Title: Jupiter, Microtubule-associated protein Jupiter, Drosophila melanogaster

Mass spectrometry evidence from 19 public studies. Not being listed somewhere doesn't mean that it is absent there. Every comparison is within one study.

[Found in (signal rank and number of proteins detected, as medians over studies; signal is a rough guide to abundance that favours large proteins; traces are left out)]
testis; rank 150 of 5700 (1 study)
S2 cells; rank 130 of 1400 (1 study)
S2 cells (Drosophila melanogaster with Cricket paralysis virus); rank 140 of 1400 (1 study)
S2R+ cells; rank 480 of 4200 (1 study)
head; rank 1100 of 4600 (4 studies, 310 to 1600)
prepupa; rank 1400 of 6900 (1 study)
whole body; rank 1300 of 4900 (2 studies, 1200 to 1300)
embryo; rank 820 of 1600 (1 study)
preblastoderm embryo extract; rank 1300 of 2500 (1 study)
larva; rank 2000 of 5100 (2 studies, 1500 to 2500)
flight muscle; rank 1500 of 2200 (1 study)

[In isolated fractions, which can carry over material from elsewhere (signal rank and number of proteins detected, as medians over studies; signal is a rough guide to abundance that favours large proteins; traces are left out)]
L2-4 cells, soluble nuclear extract; rank 98 of 3800 (1 study)
L2-4 cells, chromatin; rank 160 of 3400 (1 study)
ovarian somatic cells, chromatin; rank 78 of 690 (1 study)
L2-4 cells, membranes; rank 300 of 3900 (1 study)
L2-4 cells, cytoplasm; rank 340 of 3300 (1 study)
L2-4 cells, final pellet; rank 500 of 3300 (1 study)
Kc167 cells, nucleus; rank 680 of 3600 (1 study)
brain, mitochondria; rank 550 of 2000 (1 study)

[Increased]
P. entomophila infection (16 h) vs uninfected [dissected guts of adult male Drosophila melanogaster]: 1.7x (n=5)
P. entomophila infection (16 h) vs uninfected [dissected guts of adult female Drosophila melanogaster]: 2.1x (n=5)

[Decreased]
heterozygous atg2 mutation vs mtDNA mutator alone [whole third instar Drosophila melanogaster larvae]: 2x (n=4)
heterozygous dilp1 mutation vs mtDNA mutator alone [whole third instar Drosophila melanogaster larvae]: 2.2x (n=4)
heterozygous tim14 mutation vs mtDNA mutator alone [whole third instar Drosophila melanogaster larvae]: 2.1x (n=4)

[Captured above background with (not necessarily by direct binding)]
Cmb:GFP with GFP nanobody-TurboID vs flies without Cmb:GFP [streptavidin pull-downs from testes lysates of Drosophila expressing GFP nanobody-TurboID]: quantified only in Cmb:GFP (n=3)